**Pals2 (Protein associated with LIN7 2, MAGUK p55 family member), Rattus norvegicus**

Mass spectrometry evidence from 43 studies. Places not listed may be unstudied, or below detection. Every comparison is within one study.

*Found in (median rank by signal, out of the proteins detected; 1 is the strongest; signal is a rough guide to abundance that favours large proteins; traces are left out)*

- cerebellum molecular layer  rank 320 of 5100 (1 study)
- trigeminal ganglion  rank 360 of 4800 (1 study)
- medial amygdala  rank 560 of 4500 (1 study)
- cerebellar white matter  rank 630 of 4900 (1 study)
- frontal cortex  rank 820 of 5800 (2 studies, 530 to 1100)
- visual cortex  rank 520 of 1900 (1 study)
- hippocampus  rank 990 of 4600 (8 studies, middle half 680 to 1200)
- medial prefrontal cortex  rank 1000 of 4500 (1 study)
- nucleus accumbens  rank 1200 of 5900 (2 studies, 840 to 1600)
- spinal cord  rank 1400 of 6700 (2 studies, 620 to 2100)
- cortical neurons  rank 1200 of 4700 (1 study)
- kidney tubules  rank 1500 of 5900 (1 study)
- INS-1E cells  rank 1600 of 6300 (2 studies, 920 to 2300)
- kidney  rank 1800 of 7300 (3 studies, 1400 to 1900)
- brain  rank 1300 of 3900 (3 studies, 1100 to 1400)
- liver  rank 1400 of 3700 (5 studies, 500 to 2000)
- testis  rank 1800 of 5600 (1 study)
- RCS cells  rank 1400 of 3400 (1 study)
- cochlea  rank 1100 of 2000 (1 study)
- atrial cardiomyocytes  rank 1700 of 4400 (1 study)
- neocortex  rank 1600 of 3300 (1 study)
- glomerulus  rank 2400 of 6200 (1 study)
- INS-1 cells  rank 2300 of 5000 (1 study)
- cerebral cortex  rank 2200 of 3900 (1 study)
- heart  rank 2600 of 4600 (3 studies, 2300 to 3200)
- PC12 cells  rank 2700 of 3900 (1 study)
- submandibular gland  rank 2900 of 4700 (1 study)
- cultured neuronal cells  rank 3500 of 6300 (1 study)
- NR8383 cells  rank 4200 of 6000 (1 study)

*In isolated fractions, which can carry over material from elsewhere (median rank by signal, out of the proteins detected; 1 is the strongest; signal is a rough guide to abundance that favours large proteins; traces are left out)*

- frontal cortex, synaptosomes  rank 580 of 6700 (1 study)
- hippocampus, synaptoneurosomes  rank 730 of 3800 (1 study)
- INS-1E cells, nucleus  rank 1400 of 9300 (1 study)
- brain, synaptic vesicles  rank 920 of 3200 (1 study)
- INS-1E cells, membranes  rank 1900 of 9300 (1 study)

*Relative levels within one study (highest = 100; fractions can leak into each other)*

- kidney 100, testis 96, lung 28
- fractions of INS-1E cells: nucleus 100, membranes 53, whole 41, cytoplasm 17

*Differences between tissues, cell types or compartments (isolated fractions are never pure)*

- brain vs liver, in Rattus norvegicus: 1.8-fold higher (n=3)
- cytoplasm vs total lysate, in Rattus norvegicus INS-1E cells: 3.1-fold lower (n=3)
- nucleus vs total lysate, in Rattus norvegicus INS-1E cells: 2.3-fold higher (n=3)
- tubules vs glomeruli, after ex vivo perifusion, in Rattus norvegicus: 2.5-fold higher (n=3)
- lung vs kidney, in Rattus norvegicus: 3.4-fold lower (n=4)